NP_001231066.1, ATP synthase subunit g, mitochondrial in Sus scrofa

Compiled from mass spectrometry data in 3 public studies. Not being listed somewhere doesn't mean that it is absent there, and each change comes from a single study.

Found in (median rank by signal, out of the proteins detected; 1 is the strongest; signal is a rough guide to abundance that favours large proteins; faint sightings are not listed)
• heart	#170 of 1300 (2 studies, 150 to 190)
• skeletal muscle (thigh)	#330 of 1700 (1 study)
• skeletal muscle (upper arm)	#330 of 1600 (1 study)
• skeletal muscle	#400 of 1800 (2 studies, 210 to 590)
• muscle satellite cells	#680 of 2700 (1 study)
• triceps brachii muscle	#440 of 950 (1 study)
• biceps femoris muscle	#480 of 910 (1 study)

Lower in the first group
• DMD exon 52 deletion vs wild type, younger than 1 week — skeletal muscle of domestic pigs — 1.8× (n=4)